MAPK14 Mitogen-activated protein kinase 14 in Homo sapiens [Q16539] (entries 1 to 269 of 808)

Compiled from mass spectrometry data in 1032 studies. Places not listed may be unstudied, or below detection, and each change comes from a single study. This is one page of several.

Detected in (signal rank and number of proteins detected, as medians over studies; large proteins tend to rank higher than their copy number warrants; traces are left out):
- appendix; #170 of 2000 (1 study)
- placenta barrier model; #500 of 7000 (1 study)
- neutrophils; #340 of 3100 (4 studies, 280 to 540)
- low-density neutrophils; #360 of 3200 (1 study)
- OCI cells; #400 of 2900 (1 study)
- monocytes (Homo sapiens with Zika virus); #420 of 2800 (1 study)
- blood platelets; #410 of 2600 (4 studies, 370 to 620)
- sputum; #430 of 2600 (1 study)
- OV81.2 cells; #750 of 7200 (1 study)
- blood neutrophils; #570 of 3500 (10 studies, middle half 400 to 710)
- skin organoid epidermis; #830 of 7100 (1 study)
- gingival crevicular fluid (Homo sapiens with microbial community); #500 of 2500 (1 study)
- leukemic stem/progenitor cells; #920 of 7800 (1 study)
- CD34+ hematopoietic stem/progenitor cells; #960 of 7000 (1 study)
- U1 cells (Homo sapiens with Human immunodeficiency virus 1); #930 of 6400 (1 study)
- platelets; #670 of 3300 (6 studies, 430 to 1100)
- mobilized peripheral blood CD34+ cells; #1100 of 8300 (1 study)
- HEL cells; #910 of 5500 (1 study)
- SIG-M5 cells; #940 of 5800 (1 study)
- LOUCY cells; #760 of 3600 (1 study)
- organotypic epidermis; #1000 of 6700 (1 study)
- articular chondrocytes; #1100 of 7200 (1 study)
- THP-1 macrophages (Homo sapiens with Vaccinia virus); #1100 of 7200 (1 study)
- peripheral blood leukemia cells; #1000 of 5600 (3 studies, 920 to 1100)
- microglia; #1200 of 7200 (1 study)
- AML blasts; #1100 of 5800 (2 studies, 910 to 1200)
- TEX cells; #1200 of 6800 (1 study)
- pelvis; #1100 of 5400 (1 study)
- peripheral blood AML blasts; #1100 of 5500 (1 study)
- MFM223 and MDA-MB-231 cells; #1200 of 6900 (1 study)
- vertebra bone marrow; #1100 of 5400 (1 study)
- PL-21 cells; #1100 of 5700 (1 study)
- OCI-AML5 cells; #1100 of 5900 (1 study)
- IMR-90 cells; #1300 of 7500 (1 study)
- peripheral blood leukocytes; #950 of 4100 (1 study)
- KG-1a cells; #1200 of 6000 (1 study)
- MCF7 and T47D cells; #1300 of 7400 (1 study)
- OECM-1 cells; #1200 of 6700 (1 study)
- cardiac microtissue; #880 of 3300 (1 study)
- monocytes; #810 of 2800 (3 studies, 420 to 1200)
- KG-1 cells; #1200 of 6000 (1 study)
- iPSC-derived microglia; #1200 of 6500 (3 studies, 690 to 1500)
- QH cells; #920 of 3500 (1 study)
- stem cell-derived cardiomyocyte aggregates; #1000 of 4000 (1 study)
- CD34+ bone marrow cells; #1000 of 4100 (1 study)
- bronchial epithelial cells; #1200 of 5500 (1 study)
- H460 cells; #1300 of 6500 (1 study)
- PEER cells; #940 of 3400 (1 study)
- MM6 cells; #1200 of 5900 (1 study)
- vertebra; #1200 of 5700 (1 study)
- NB4 cells; #1100 of 4900 (2 studies, 640 to 1600)
- trophectoderm-like cells; #1500 of 8600 (1 study)
- anus; #830 of 2600 (1 study)
- KM12C cells; #1400 of 6800 (1 study)
- LS1034 cells; #1500 of 7900 (1 study)
- Mono-Mac-6 cells; #1300 of 6000 (1 study)
- NALM-6 cells; #1500 of 8100 (1 study)
- EGI-1 cells; #1300 of 5800 (1 study)
- esophagus; #1300 of 5900 (2 studies, 560 to 2100)
- U937 cells; #1300 of 5800 (5 studies, 1200 to 1600)
- KM12SM cells; #1400 of 6700 (1 study)
- head and neck squamous cell carcinoma tumor; #1700 of 9200 (1 study)
- CD4+CCR6+ T cells; #1200 of 5000 (1 study)
- bronchial epithelial cells (Homo sapiens with Severe acute respiratory syndrome-related coronavirus); #1300 of 5400 (1 study)
- MOLT-16 cells; #1000 of 3400 (1 study)
- oral squamous cell carcinoma; #1200 of 4600 (1 study)
- ME-1 cells; #1400 of 5800 (1 study)
- SKM-1 cells; #1400 of 6000 (1 study)
- drain fluid; #690 of 1500 (1 study)
- pancreatic stellate cells; #1200 of 4200 (1 study)
- bronchoalveolar lavage fluid; #1200 of 4600 (1 study)
- lymphoma cell lines; #1700 of 9100 (1 study)
- Jurkat cells; #1400 of 5900 (18 studies, middle half 1100 to 1600)
- bronchial epithelial cells (Homo sapiens with Severe acute respiratory syndrome coronavirus 2); #1300 of 5400 (1 study)
- bone marrow; #1100 of 3800 (2 studies, 850 to 1400)
- EOL-1 cells; #1400 of 5900 (1 study)
- MOLT-4 cells; #1400 of 5600 (2 studies, 940 to 1800)
- MOLM-13 cells; #1300 of 4800 (4 studies, 770 to 1600)
- mesangial cells; #1500 of 6800 (1 study)
- ALL-SIL cells; #1100 of 3300 (1 study)
- MV4-11 cells; #1500 of 6300 (6 studies, 1100 to 2600)
- 92-1 cells; #1000 of 2900 (1 study)
- memory T cells; #1400 of 5500 (1 study)
- HSB-2 cells; #1100 of 3300 (1 study)
- T-ALL cells; #1300 of 4800 (2 studies, 1000 to 1600)
- temporal lobe; #1200 of 3800 (1 study)
- macrophages; #1200 of 3600 (2 studies, 1100 to 1200)
- synovial fibroblasts; #1500 of 6000 (1 study)
- SET-2 cells; #1500 of 5900 (1 study)
- U-87 MG cells; #1700 of 7400 (3 studies, 1600 to 2000)
- SCC13 cells; #1300 of 4400 (1 study)
- ML-2 cells; #1500 of 5800 (1 study)
- peripheral blood mononuclear cells; #1500 of 5900 (5 studies, 740 to 3500)
- monocyte-derived macrophages; #1200 of 3900 (10 studies, middle half 850 to 1500)
- intestinal epithelial cell monolayers; #1500 of 5500 (1 study)
- OPM-2 cells; #1800 of 8100 (1 study)
- BJ fibroblasts; #990 of 2500 (1 study)
- Kasumi-1 cells; #1400 of 5000 (2 studies)
- cancer-associated fibroblasts; #1600 of 6700 (2 studies, 1400 to 1900)
- low-grade serous ovarian cancer cells; #1200 of 3400 (1 study)
- THP-1 cells (Homo sapiens with Semliki Forest virus); #1400 of 4900 (1 study)
- SNU-387 cells; #1600 of 6300 (2 studies, 1500 to 1700)
- THP-1 cells; #1300 of 4400 (18 studies, middle half 1100 to 1600)
- CD8+ CAR-T cells; #1600 of 6400 (1 study)
- brain organoids (Homo sapiens with Oropouche virus); #1500 of 5200 (1 study)
- LM2 cells; #1800 of 7400 (1 study)
- right ventricle myocardium; #1100 of 2600 (1 study)
- urothelial tumor cells; #1300 of 3700 (1 study)
- MDA-MB-231 cells; #1400 of 4700 (35 studies, middle half 1100 to 1700)
- iPSC-derived cardiomyocyte differentiation culture; #1400 of 4400 (1 study)
- THP-1 macrophages; #1400 of 4800 (8 studies, middle half 1200 to 1500)
- acute myeloid leukemia cells; #1400 of 4300 (1 study)
- AML cells; #1600 of 5800 (4 studies, 1300 to 2300)
- skin; #1300 of 3600 (8 studies, middle half 1000 to 1400)
- P12-ICHIKAWA cells; #1200 of 3300 (1 study)
- RCC4 cells; #1700 of 6300 (1 study)
- UT-7 cells; #1600 of 5900 (1 study)
- thymus; #1200 of 3100 (1 study)
- soleus muscle; #1500 of 4700 (2 studies, 1400 to 1500)
- CD3+ T cells; #1200 of 3100 (1 study)
- intermediate monocytes; #1400 of 4100 (1 study)
- OCI-AML3 cells; #1600 of 5100 (2 studies, 1500 to 1600)
- urothelial tumoroids; #1300 of 3800 (1 study)
- pelvis bone marrow; #1600 of 5500 (1 study)
- VCaP cells; #1700 of 6300 (2 studies, 650 to 2800)
- hepatic progenitor cells; #1300 of 3400 (1 study)
- left ventricle; #1600 of 5000 (5 studies, 1000 to 2100)
- left atrium; #1600 of 5300 (1 study)
- HEL92.1.7 cells; #1700 of 5800 (1 study)
- glioma stem cells; #1900 of 7000 (3 studies, 980 to 2800)
- SW1710 cells; #1100 of 2500 (1 study)
- dental pulp stem cells; #1500 of 4400 (1 study)
- heart; #1500 of 4200 (3 studies, 1100 to 1800)
- KARPAS-45 cells; #1300 of 3400 (1 study)
- pancreatic tumor; #2100 of 8200 (2 studies, 1600 to 2500)
- adrenal gland; #1800 of 6300 (3 studies, 1400 to 1900)
- foreskin fibroblasts; #1600 of 4900 (2 studies, 1000 to 2200)
- right atrium; #1600 of 5200 (2 studies, 1600 to 1700)
- conventional CD4+ T cells; #1300 of 3000 (1 study)
- RPTEC/TERT1 cells; #1300 of 3300 (2 studies, 1200 to 1500)
- AC16 cells; #1900 of 6500 (2 studies, 1800 to 1900)
- NLF cells; #1400 of 3600 (1 study)
- iPSC-derived myoblasts; #1800 of 5700 (1 study)
- OKF6/TERT1 cells; #1500 of 4100 (1 study)
- CCRF-CEM cells; #1400 of 3600 (1 study)
- naive T cells; #1700 of 5400 (1 study)
- hTERT RPE-1 cells; #2000 of 7100 (3 studies, 1700 to 2100)
- heart left ventricle; #1700 of 5500 (3 studies, 1300 to 2100)
- Caco-2 cells; #1700 of 5200 (5 studies, 1300 to 2200)
- GSC456 glioblastoma stem cells; #2000 of 7000 (1 study)
- MelJuSo cells; #1900 of 6700 (1 study)
- myocardium; #1200 of 2800 (1 study)
- hepatocyte-like cells; #1300 of 3300 (1 study)
- HUVEC-CS cells; #1800 of 5900 (1 study)
- HPB-ALL cells; #1300 of 3200 (1 study)
- choroid plexus organoids; #1900 of 6300 (1 study)
- UPMD2 cells; #1300 of 3200 (1 study)
- synovial membrane; #2000 of 7000 (1 study)
- RKO cells; #1800 of 5600 (8 studies, middle half 1500 to 1900)
- cancer cell lines; #2000 of 6900 (2 studies, 1900 to 2100)
- osteoblasts; #2000 of 7100 (1 study)
- breast tumor; #1600 of 4600 (5 studies, 820 to 2100)
- LPS141 cells; #1900 of 6600 (1 study)
- PC-3 cells; #1800 of 5800 (10 studies, middle half 1400 to 2100)
- CD8+ T cells; #1300 of 2800 (2 studies, 750 to 1800)
- H441 cells; #2100 of 7700 (2 studies, 1900 to 2300)
- MDA-MB-231-LM2 cells; #1800 of 5600 (1 study)
- circulating osteoprogenitor cells; #1300 of 2900 (1 study)
- Ewing sarcoma xenograft tumors (Homo sapiens with Mus musculus); #1800 of 5600 (1 study)
- meibomian gland carcinoma cells; #1500 of 3800 (1 study)
- type 2 skeletal muscle fibers; #1100 of 1900 (1 study)
- activated CD4+ T cells; #1400 of 3400 (1 study)
- kidney endothelial cells; #2200 of 8500 (1 study)
- RT-112 cells; #1200 of 2600 (2 studies, 1100 to 1400)
- T cells; #1500 of 3900 (6 studies, 1100 to 2400)
- PLB-985 cells; #1900 of 5900 (1 study)
- ARPE-19 cells; #2000 of 6600 (2 studies, 1300 to 2600)
- adipose tissue mast cells; #1300 of 3000 (1 study)
- LP-1 cells; #2200 of 8100 (1 study)
- HCCLM3 cells; #1900 of 5800 (1 study)
- QBI-293 cells; #2000 of 7000 (1 study)
- N/TERT keratinocytes; #1700 of 4700 (1 study)
- sonicate fluid; #1300 of 2700 (1 study)
- regulatory T cells; #1400 of 3100 (1 study)
- HL-60 cells; #1700 of 4600 (6 studies, 1000 to 2600)
- aortic smooth muscle cells; #1800 of 5300 (1 study)
- liver metastasis; #2100 of 7000 (1 study)
- SK-OV-3 cells; #1700 of 4800 (3 studies, 1700 to 2000)
- pancreatic duct-like organoids; #1800 of 5200 (2 studies, 1300 to 2200)
- thrombus; #1000 of 1800 (2 studies, 530 to 1600)
- CD4+ CAR-T cells; #1800 of 5100 (1 study)
- renal proximal tubular epithelial cells; #2200 of 7500 (1 study)
- renal proximal tubular epithelial cells (Homo sapiens with BK polyomavirus); #2200 of 7500 (1 study)
- HepAD38 cells; #1700 of 4400 (1 study)
- iPSC-derived neuronal cells; #2200 of 7600 (1 study)
- 143B cells; #1700 of 4500 (1 study)
- colorectal cancer organoids; #2000 of 6200 (3 studies, 1500 to 2100)
- cultured adipocytes; #1900 of 6000 (1 study)
- U2OS cells; #1900 of 5900 (16 studies, middle half 1600 to 2400)
- hematopoietic stem cells; #1500 of 3500 (1 study)
- T47D cells; #1700 of 4800 (7 studies, 820 to 2900)
- trophoblast stem cells; #1800 of 5200 (2 studies, 1400 to 2200)
- iPSC-derived macrophages; #1700 of 4500 (4 studies, 1300 to 1800)
- seminal vesicle; #1100 of 1800 (1 study)
- epithelial cells; #1400 of 2900 (1 study)
- iPSC-derived cardiac cells; #2100 of 6800 (1 study)
- mammary epithelial and breast cancer cell lines; #1700 of 4300 (1 study)
- iPSC-derived midbrain progenitor cells; #2100 of 6700 (1 study)
- triple-negative breast cancer cells; #1200 of 2300 (1 study)
- kidney tubular epithelial cells; #2500 of 9200 (1 study)
- JHOC-5 cells; #2100 of 6900 (2 studies, 2000 to 2200)
- MCF10A cells; #2000 of 6000 (8 studies, middle half 1900 to 2500)
- lung endothelial cells; #2400 of 8500 (1 study)
- skin-derived mast cells; #1600 of 4100 (1 study)
- UPMM3 cells; #1500 of 3200 (1 study)
- brain endothelial cells; #2400 of 8500 (1 study)
- HaCaT cells; #2400 of 8400 (3 studies, 2000 to 2800)
- carotid atherosclerotic plaque; #1700 of 4400 (1 study)
- SKOV3-IP1 cells; #2100 of 6300 (1 study)
- mature monocyte-derived dendritic cells; #1600 of 3800 (1 study)
- MUTZ-3 cells; #1700 of 4200 (1 study)
- NB1 cells; #2400 of 8300 (2 studies, 2000 to 2800)
- HFF-1 cells (Homo sapiens with Monkeypox virus); #1400 of 3000 (1 study)
- MDA-MB-415 cells; #1700 of 4000 (1 study)
- urothelial cells; #2300 of 7500 (1 study)
- pericytes; #2100 of 6500 (1 study)
- osteosarcoma cells; #2200 of 7100 (1 study)
- cultured cancer cells; #2400 of 8300 (1 study)
- bone marrow plasma cells; #1900 of 4900 (2 studies, 1600 to 2100)
- skin mast cells; #1400 of 2900 (1 study)
- keratinocytes; #1700 of 4100 (6 studies, 1500 to 2800)
- bone marrow leukemic blasts; #1200 of 2200 (1 study)
- skeletal muscle; #1400 of 2700 (11 studies, middle half 1100 to 1700)
- LM3 cells; #1900 of 5300 (1 study)
- mature monocyte-derived dendritic cells (Homo sapiens with human herpesvirus 2); #1600 of 3800 (1 study)
- EBC-1 cells; #2200 of 7100 (1 study)
- BE(2)-C cells; #2300 of 7400 (1 study)
- HPNE cells; #1900 of 4900 (1 study)
- SCC61 cells; #1500 of 3300 (1 study)
- colorectal adenoma; #2100 of 6300 (2 studies, 1200 to 3100)
- ovary; #1600 of 3600 (2 studies, 970 to 2200)
- monocyte-derived mature dendritic cells (Homo sapiens with Human alphaherpesvirus 1); #1700 of 3900 (1 study)
- adrenal medulla; #1300 of 2400 (1 study)
- iPSC-derived cardiomyocytes; #2100 of 6100 (6 studies, 1200 to 2800)
- induced regulatory T cells; #1600 of 3500 (1 study)
- fibroblasts (Homo sapiens with Murine respirovirus); #2300 of 7300 (1 study)
- mesenchymal stem cells; #2100 of 6300 (3 studies, 2000 to 2300)
- umbilical vein endothelial cells; #2000 of 5600 (4 studies, 1600 to 3600)
- thyroid; #1200 of 1900 (1 study)
- OMM2.5 cells; #1600 of 3400 (1 study)
- ECRF24 cells; #1600 of 3300 (1 study)
- urothelial cells (Homo sapiens with BK polyomavirus); #2300 of 7500 (1 study)
- lung tumor; #1900 of 4700 (5 studies, 1600 to 2300)
- DAOY cells; #2100 of 5900 (2 studies, 1700 to 2500)
- HFFF-TERT fibroblasts; #2200 of 6900 (2 studies, 2000 to 2500)
- Huh1 cells; #2100 of 5900 (2 studies, 2000 to 2200)
- OCI-AML2 cells; #2000 of 5200 (2 studies, 1100 to 2800)
- JSQ-3 cells; #1500 of 3300 (1 study)
- AGS cells; #2000 of 5300 (3 studies, 1700 to 2100)
- SNU-423 cells; #2200 of 6600 (1 study)
- 293T cells (Homo sapiens with Severe acute respiratory syndrome coronavirus 2); #2400 of 7600 (1 study)
- OE33 cells; #1800 of 4600 (2 studies, 1200 to 2500)
- HFFF-TERT fibroblasts (Homo sapiens with Vaccinia virus); #2300 of 6900 (2 studies, 2000 to 2500)
- OV231 cells; #2300 of 7200 (1 study)
- HAP1 cells; #2300 of 7100 (11 studies, middle half 1900 to 2500)
- neural stem cells; #2500 of 8400 (2 studies, 2400 to 2600)
- ovarian tumor; #2400 of 7300 (3 studies, 1100 to 2400)
- pleura; #2100 of 5500 (1 study)
- surgical drain fluid; #1100 of 1700 (1 study)